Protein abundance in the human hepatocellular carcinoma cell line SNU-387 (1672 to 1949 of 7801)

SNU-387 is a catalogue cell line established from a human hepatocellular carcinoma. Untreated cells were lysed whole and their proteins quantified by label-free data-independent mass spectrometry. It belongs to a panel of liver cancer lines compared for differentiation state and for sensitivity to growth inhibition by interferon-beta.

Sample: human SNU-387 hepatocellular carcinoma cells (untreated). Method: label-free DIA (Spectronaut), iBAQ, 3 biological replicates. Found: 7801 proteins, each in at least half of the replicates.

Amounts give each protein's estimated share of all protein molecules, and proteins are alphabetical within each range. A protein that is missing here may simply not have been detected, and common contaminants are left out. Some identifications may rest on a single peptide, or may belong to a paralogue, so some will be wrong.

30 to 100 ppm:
- ABCF2 ATP-binding cassette sub-family F member 2 [Q9UG63]
- ABHD14B Putative protein-lysine deacylase ABHD14B [Q96IU4]
- ABI2 Abl interactor 2 [Q9NYB9]
- ACAD9 Complex I assembly factor ACAD9, mitochondrial [Q9H845]
- ACOT13 Acyl-coenzyme A thioesterase 13 [Q9NPJ3]
- ACSL4 Long-chain-fatty-acid--CoA ligase 4 [O60488]
- ACYP1 Acylphosphatase-1 [P07311]
- ADAR Double-stranded RNA-specific adenosine deaminase [P55265]
- ADI1 Acireductone dioxygenase [Q9BV57]
- ADPRS ADP-ribosylhydrolase ARH3 [Q9NX46]
- AGK Acylglycerol kinase, mitochondrial [Q53H12]
- AKAP17A A-kinase anchor protein 17A [Q02040]
- AKR1C3 Aldo-keto reductase family 1 member C3 [P42330]
- ALCAM CD166 antigen [Q13740]
- ALDH1B1 Aldehyde dehydrogenase X, mitochondrial [P30837]
- ALDH6A1 Methylmalonate-semialdehyde/malonate-semialdehyde dehydrogenase [acylating], mitochondrial [Q02252]
- ARFGAP3 ADP-ribosylation factor GTPase-activating protein 3 [Q9NP61]
- ARFIP1 Arfaptin-1 [P53367]
- ARHGDIB Rho GDP-dissociation inhibitor 2 [P52566]
- ARHGEF1 Rho guanine nucleotide exchange factor 1 [Q92888]
- ARHGEF2 Rho guanine nucleotide exchange factor 2 [Q92974]
- ARL8A ADP-ribosylation factor-like protein 8A [Q96BM9]
- ARMC10 Armadillo repeat-containing protein 10 [Q8N2F6]
- ASNS Asparagine synthetase [glutamine-hydrolyzing] [P08243]
- ASPSCR1 Tether containing UBX domain for GLUT4 [Q9BZE9]
- ATG7 Ubiquitin-like modifier-activating enzyme ATG7 [O95352]
- ATP6V0C V-type proton ATPase 16 kDa proteolipid subunit c [P27449]
- ATP6V1B2 V-type proton ATPase subunit B, brain isoform [P21281]
- B4GALT1 Beta-1,4-galactosyltransferase 1 [P15291]
- BCAS2 Pre-mRNA-splicing factor SPF27 [O75934]
- BCCIP BRCA2 and CDKN1A-interacting protein [Q9P287]
- C10orf67 Uncharacterized protein C10orf67, mitochondrial [Q8IYJ2]
- CASP7 Caspase-7 [P55210]
- CBX1 Chromobox protein homolog 1 [P83916]
- CCDC50 Coiled-coil domain-containing protein 50 [Q8IVM0]
- CD63 CD63 antigen [P08962]
- CDIPT CDP-diacylglycerol--inositol 3-phosphatidyltransferase [O14735]
- CDK5 Cyclin-dependent kinase 5 [Q00535]
- CDK6 Cyclin-dependent kinase 6 [Q00534]
- CGGBP1 CGG triplet repeat-binding protein 1 [Q9UFW8]
- CHMP1A Charged multivesicular body protein 1a [Q9HD42]
- CHMP3 Charged multivesicular body protein 3 [Q9Y3E7]
- CHORDC1 Cysteine and histidine-rich domain-containing protein 1 [Q9UHD1]
- CIAO2B Cytosolic iron-sulfur assembly component 2B [Q9Y3D0]
- CIAPIN1 Anamorsin [Q6FI81]
- CISD1 CDGSH iron-sulfur domain-containing protein 1 [Q9NZ45]
- CKAP5 Cytoskeleton-associated protein 5 [Q14008]
- CNPY4 Protein canopy homolog 4 [Q8N129]
- COPG2 Coatomer subunit gamma-2 [Q9UBF2]
- COPS5 COP9 signalosome complex subunit 5 [Q92905]
- COPZ2 Coatomer subunit zeta-2 [Q9P299]
- COX20 Cytochrome c oxidase assembly protein COX20, mitochondrial [Q5RI15]
- COX6B1 Cytochrome c oxidase subunit 6B1 [P14854]
- CPSF7 Cleavage and polyadenylation specificity factor subunit 7 [Q8N684]
- CRELD1 Protein disulfide isomerase CRELD1 [Q96HD1]
- CYB5R1 NADH-cytochrome b5 reductase 1 [Q9UHQ9]
- CYC1 Cytochrome c1, heme protein, mitochondrial [P08574]
- CYP51A1 Lanosterol 14-alpha demethylase [Q16850]
- DCPS m7GpppX diphosphatase [Q96C86]
- DYNC1LI2 Cytoplasmic dynein 1 light intermediate chain 2 [O43237]
- DYNLRB1 Dynein light chain roadblock-type 1 [Q9NP97]
- ECI2 Enoyl-CoA delta isomerase 2 [O75521]
- EFCAB13 EF-hand calcium-binding domain-containing protein 13 [Q8IY85]
- EIF1AD Probable RNA-binding protein EIF1AD [Q8N9N8]
- EIF2AK2 Interferon-induced, double-stranded RNA-activated protein kinase [P19525]
- EML4 Echinoderm microtubule-associated protein-like 4 [Q9HC35]
- ENSA Alpha-endosulfine [O43768]
- EPDR1 Mammalian ependymin-related protein 1 [Q9UM22]
- EPS15L1 Epidermal growth factor receptor substrate 15-like 1 [Q9UBC2]
- EPS8 Epidermal growth factor receptor kinase substrate 8 [Q12929]
- FAM98B Protein FAM98B [Q52LJ0]
- FDXR NADPH:adrenodoxin oxidoreductase, mitochondrial [P22570]
- FERMT2 Fermitin family homolog 2 [Q96AC1]
- FLOT1 Flotillin-1 [O75955]
- FLOT2 Flotillin-2 [Q14254]
- FN3KRP Ketosamine-3-kinase [Q9HA64]
- FTH1 Ferritin heavy chain [P02794]
- FTL Ferritin light chain [P02792]
- FUNDC2 FUN14 domain-containing protein 2 [Q9BWH2]
- FXR2 RNA-binding protein FXR2 [P51116]
- GBP2 Guanylate-binding protein 2 [P32456]
- GET4 Golgi to ER traffic protein 4 homolog [Q7L5D6]
- GFM1 Elongation factor G, mitochondrial [Q96RP9]
- GLRX Glutaredoxin-1 [P35754]
- GMPPA Mannose-1-phosphate guanylyltransferase regulatory subunit alpha [Q96IJ6]
- GMPPB Mannose-1-phosphate guanylyltransferase catalytic subunit beta [Q9Y5P6]
- GNAQ Guanine nucleotide-binding protein G(q) subunit alpha [P50148]
- GOLT1B Vesicle transport protein GOT1B [Q9Y3E0]
- GOPC Golgi-associated PDZ and coiled-coil motif-containing protein [Q9HD26]
- GPC1 Glypican-1 [P35052]
- GPD1L Glycerol-3-phosphate dehydrogenase 1-like protein [Q8N335]
- GRPEL1 GrpE protein homolog 1, mitochondrial [Q9HAV7]
- GTF2F1 General transcription factor IIF subunit 1 [P35269]
- GTPBP4 GTP-binding protein 4 [Q9BZE4]
- GYG1 Glycogenin-1 [P46976]
- HACD3 Very-long-chain (3R)-3-hydroxyacyl-CoA dehydratase 3 [Q9P035]
- HAT1 Histone acetyltransferase type B catalytic subunit [O14929]
- HCFC1 Host cell factor 1 [P51610]
- HDDC2 5'-deoxynucleotidase HDDC2 [Q7Z4H3]
- HERC4 Probable E3 ubiquitin-protein ligase HERC4 [Q5GLZ8]
- HMGN4 High mobility group nucleosome-binding domain-containing protein 4 [O00479]
- HTRA1 Serine protease HTRA1 [Q92743]
- IDI1 Isopentenyl-diphosphate Delta-isomerase 1 [Q13907]
- IFI35 Interferon-induced 35 kDa protein [P80217]
- INF2 Inverted formin-2 [Q27J81]
- IPO9 Importin-9 [Q96P70]
- ISOC1 Isochorismatase domain-containing protein 1 [Q96CN7]
- ISOC2 Isochorismatase domain-containing protein 2 [Q96AB3]
- IST1 IST1 homolog [P53990]
- ITGAV Integrin alpha-V [P06756]
- IVD Isovaleryl-CoA dehydrogenase, mitochondrial [P26440]
- KANK2 KN motif and ankyrin repeat domain-containing protein 2 [Q63ZY3]
- KLC4 Kinesin light chain 4 [Q9NSK0]
- KPNA3 Importin subunit alpha-4 [O00505]
- KPNA6 Importin subunit alpha-7 [O60684]
- LAMTOR4 Ragulator complex protein LAMTOR4 [Q0VGL1]
- LARP1 La-related protein 1 [Q6PKG0]
- LETM1 Mitochondrial proton/calcium exchanger protein [O95202]
- LIMA1 LIM domain and actin-binding protein 1 [Q9UHB6]
- LSM1 U6 snRNA-associated Sm-like protein LSm1 [O15116]
- LUC7L Putative RNA-binding protein Luc7-like 1 [Q9NQ29]
- LYRM7 Complex III assembly factor LYRM7 [Q5U5X0]
- MAP7D1 MAP7 domain-containing protein 1 [Q3KQU3]
- MAPK14 Mitogen-activated protein kinase 14 [Q16539]
- MAPK3 Mitogen-activated protein kinase 3 [P27361]
- MBD1 Methyl-CpG-binding domain protein 1 [Q9UIS9]
- ME2 NAD-dependent malic enzyme, mitochondrial [P23368]
- MIPEP Mitochondrial intermediate peptidase [Q99797]
- MMP14 Matrix metalloproteinase-14 [P50281]
- MPRIP Myosin phosphatase Rho-interacting protein [Q6WCQ1]
- MPZL1 Myelin protein zero-like protein 1 [O95297]
- MRPL15 Large ribosomal subunit protein uL15m [Q9P015]
- MRPL16 Large ribosomal subunit protein uL16m [Q9NX20]
- MRPL18 Large ribosomal subunit protein uL18m [Q9H0U6]
- MRPL24 Large ribosomal subunit protein uL24m [Q96A35]
- MRPL43 Large ribosomal subunit protein mL43 [Q8N983]
- MRPL50 Large ribosomal subunit protein mL50 [Q8N5N7]
- MRPL58 Large ribosomal subunit protein mL62 [Q14197]
- MRPS17 Small ribosomal subunit protein uS17m [Q9Y2R5]
- MRPS18A Large ribosomal subunit protein mL66 [Q9NVS2]
- MRPS22 Small ribosomal subunit protein mS22 [P82650]
- MRPS6 Small ribosomal subunit protein bS6m [P82932]
- MSH2 DNA mismatch repair protein Msh2 [P43246]
- MTA2 Metastasis-associated protein MTA2 [O94776]
- MYCBP c-Myc-binding protein [Q99417]
- MYO1B Unconventional myosin-Ib [O43795]
- NCK1 SH2/SH3 adapter protein NCK1 [P16333]
- NCLN BOS complex subunit NCLN [Q969V3]
- NDUFA10 NADH dehydrogenase [ubiquinone] 1 alpha subcomplex subunit 10, mitochondrial [O95299]
- NDUFA11 NADH dehydrogenase [ubiquinone] 1 alpha subcomplex subunit 11 [Q86Y39]
- NDUFA9 NADH dehydrogenase [ubiquinone] 1 alpha subcomplex subunit 9, mitochondrial [Q16795]
- NDUFC2 NADH dehydrogenase [ubiquinone] 1 subunit C2 [O95298]
- NDUFS6 NADH dehydrogenase [ubiquinone] iron-sulfur protein 6, mitochondrial [O75380]
- NECAP2 Adaptin ear-binding coat-associated protein 2 [Q9NVZ3]
- NEK7 Serine/threonine-protein kinase Nek7 [Q8TDX7]
- NEU1 Sialidase-1 [Q99519]
- NHLRC2 NHL repeat-containing protein 2 [Q8NBF2]
- NKRF NF-kappa-B-repressing factor [O15226]
- NOMO2 BOS complex subunit NOMO2 [Q5JPE7]
- NOP16 Nucleolar protein 16 [Q9Y3C1]
- NOP2 28S rRNA (cytosine(4447)-C(5))-methyltransferase [P46087]
- NTPCR Cancer-related nucleoside-triphosphatase [Q9BSD7]
- NUBP1 Cytosolic Fe-S cluster assembly factor NUBP1 [P53384]
- NUDT2 Bis(5'-nucleosyl)-tetraphosphatase [asymmetrical] [P50583]
- NUFIP2 FMR1-interacting protein NUFIP2 [Q7Z417]
- NUP153 Nuclear pore complex protein Nup153 [P49790]
- OGA Protein O-GlcNAcase [O60502]
- OPTN Optineurin [Q96CV9]
- PAIP1 Polyadenylate-binding protein-interacting protein 1 [Q9H074]
- PAK1 Serine/threonine-protein kinase PAK 1 [Q13153]
- PALM2AKAP2 PALM2-AKAP2 fusion protein [Q9Y2D5]
- PCK2 Phosphoenolpyruvate carboxykinase [GTP], mitochondrial [Q16822]
- PCYT1A Choline-phosphate cytidylyltransferase A [P49585]
- PDE6D Retinal rod rhodopsin-sensitive cGMP 3',5'-cyclic phosphodiesterase subunit delta [O43924]
- PDIA5 Protein disulfide-isomerase A5 [Q14554]
- PGM2 Phosphopentomutase [Q96G03]
- PHF6 PHD finger protein 6 [Q8IWS0]
- PHLDA2 Pleckstrin homology-like domain family A member 2 [Q53GA4]
- PITRM1 Presequence protease, mitochondrial [Q5JRX3]
- PODXL Podocalyxin [O00592]
- POFUT1 GDP-fucose protein O-fucosyltransferase 1 [Q9H488]
- POLR2E DNA-directed RNA polymerases I, II, and III subunit RPABC1 [P19388]
- POLR2K DNA-directed RNA polymerases I, II, and III subunit RPABC4 [P53803]
- POLR2L DNA-directed RNA polymerases I, II, and III subunit RPABC5 [P62875]
- POMP Proteasome maturation protein [Q9Y244]
- PON2 Serum paraoxonase/arylesterase 2 [Q15165]
- PPCS Phosphopantothenate--cysteine ligase [Q9HAB8]
- PPIC Peptidyl-prolyl cis-trans isomerase C [P45877]
- PPP1R11 E3 ubiquitin-protein ligase PPP1R11 [O60927]
- PPP4C Serine/threonine-protein phosphatase 4 catalytic subunit [P60510]
- PPT1 Palmitoyl-protein thioesterase 1 [P50897]
- PRKCA Protein kinase C alpha type [P17252]
- PRPF40A Pre-mRNA-processing factor 40 homolog A [O75400]
- PRPF6 Pre-mRNA-processing factor 6 [O94906]
- PSAP Prosaposin [P07602]
- PSMG2 Proteasome assembly chaperone 2 [Q969U7]
- PSPH Phosphoserine phosphatase [P78330]
- QNG1 Queuosine 5'-phosphate N-glycosylase/hydrolase [Q5T6V5]
- QSOX1 Sulfhydryl oxidase 1 [O00391]
- RAB13 Ras-related protein Rab-13 [P51153]
- RAB22A Ras-related protein Rab-22A [Q9UL26]
- RAB34 Ras-related protein Rab-34 [Q9BZG1]
- RAB43 Ras-related protein Rab-43 [Q86YS6]
- RAB5B Ras-related protein Rab-5B [P61020]
- RAB8A Ras-related protein Rab-8A [P61006]
- RAB9A Ras-related protein Rab-9A [P51151]
- RABAC1 Prenylated Rab acceptor protein 1 [Q9UI14]
- RAD23A UV excision repair protein RAD23 homolog A [P54725]
- RAD50 DNA repair protein RAD50 [Q92878]
- RAE1 mRNA export factor RAE1 [P78406]
- RAP2C Ras-related protein Rap-2c [Q9Y3L5]
- RAPH1 Ras-associated and pleckstrin homology domains-containing protein 1 [Q70E73]
- RBM12 RNA-binding protein 12 [Q9NTZ6]
- RIC8A Chaperone Ric-8A [Q9NPQ8]
- RPA1 Replication protein A 70 kDa DNA-binding subunit [P27694]
- RPA2 Replication protein A 32 kDa subunit [P15927]
- RPE Ribulose-phosphate 3-epimerase [Q96AT9]
- RPS6KA3 Ribosomal protein S6 kinase alpha-3 [P51812]
- RTCA RNA 3'-terminal phosphate cyclase [O00442]
- SCAMP4 Secretory carrier-associated membrane protein 4 [Q969E2]
- SDCBP Syntenin-1 [O00560]
- SDF4 45 kDa calcium-binding protein [Q9BRK5]
- SDHA Succinate dehydrogenase [ubiquinone] flavoprotein subunit, mitochondrial [P31040]
- SEC24A Protein transport protein Sec24A [O95486]
- SEC24D Protein transport protein Sec24D [O94855]
- SEC61A1 Protein transport protein Sec61 subunit alpha isoform 1 [P61619]
- SEC62 Translocation protein SEC62 [Q99442]
- SELENBP1 Methanethiol oxidase [Q13228]
- SH3BP4 SH3 domain-binding protein 4 [Q9P0V3]
- SKIC8 Superkiller complex protein 8 [Q9GZS3]
- SLAIN2 SLAIN motif-containing protein 2 [Q9P270]
- SLC7A5 Large neutral amino acids transporter small subunit 1 [Q01650]
- SMAD2 Mothers against decapentaplegic homolog 2 [Q15796]
- SMAP1 Stromal membrane-associated protein 1 [Q8IYB5]
- SMC4 Structural maintenance of chromosomes protein 4 [Q9NTJ3]
- SMN1 Survival motor neuron protein [Q16637]
- SMNDC1 Survival of motor neuron-related-splicing factor 30 [O75940]
- SNX9 Sorting nexin-9 [Q9Y5X1]
- SPAG9 C-Jun-amino-terminal kinase-interacting protein 4 [O60271]
- SPTLC1 Serine palmitoyltransferase 1 [O15269]
- SRC Proto-oncogene tyrosine-protein kinase Src [P12931]
- SRSF5 Serine/arginine-rich splicing factor 5 [Q13243]
- SSH3 Protein phosphatase Slingshot homolog 3 [Q8TE77]
- STIM1 Stromal interaction molecule 1 [Q13586]
- STOM Stomatin [P27105]
- STX4 Syntaxin-4 [Q12846]
- SUPT4H1 Transcription elongation factor SPT4 [P63272]
- TAGLN3 Transgelin-3 [Q9UI15]
- TBC1D15 TBC1 domain family member 15 [Q8TC07]
- TBC1D5 TBC1 domain family member 5 [Q92609]
- TBL2 Transducin beta-like protein 2 [Q9Y4P3]
- TCEAL4 Transcription elongation factor A protein-like 4 [Q96EI5]
- THOC3 THO complex subunit 3 [Q96J01]
- THOP1 Thimet oligopeptidase [P52888]
- THYN1 Thymocyte nuclear protein 1 [Q9P016]
- TM9SF2 Transmembrane 9 superfamily member 2 [Q99805]
- TMED4 Transmembrane emp24 domain-containing protein 4 [Q7Z7H5]
- TMEM167A Protein kish-A [Q8TBQ9]
- TMEM214 Transmembrane protein 214 [Q6NUQ4]
- TNC Tenascin [P24821]
- TOM1L2 TOM1-like protein 2 [Q6ZVM7]
- TOMM40 Mitochondrial import receptor subunit TOM40 homolog [O96008]
- TOMM6 Mitochondrial import receptor subunit TOM6 homolog [Q96B49]
- TOR1AIP1 Torsin-1A-interacting protein 1 [Q5JTV8]
- TPP1 Tripeptidyl-peptidase 1 [O14773]
- TST Thiosulfate sulfurtransferase [Q16762]
- TTLL12 Tubulin--tyrosine ligase-like protein 12 [Q14166]
- UBE2A Ubiquitin-conjugating enzyme E2 A [P49459]
- UBTF Nucleolar transcription factor 1 [P17480]
- UTP11 Probable U3 small nucleolar RNA-associated protein 11 [Q9Y3A2]
- VKORC1L1 Vitamin K epoxide reductase complex subunit 1-like protein 1 [Q8N0U8]
- VPS4A Vacuolar protein sorting-associated protein 4A [Q9UN37]
- WBP11 WW domain-binding protein 11 [Q9Y2W2]
- YIF1A Protein YIF1A [O95070]
- YTHDF3 YTH domain-containing family protein 3 [Q7Z739]
- ZC3HAV1 Zinc finger CCCH-type antiviral protein 1 [Q7Z2W4]
- ZFPL1 Zinc finger protein-like 1 [O95159]
- ZFR Zinc finger RNA-binding protein [Q96KR1]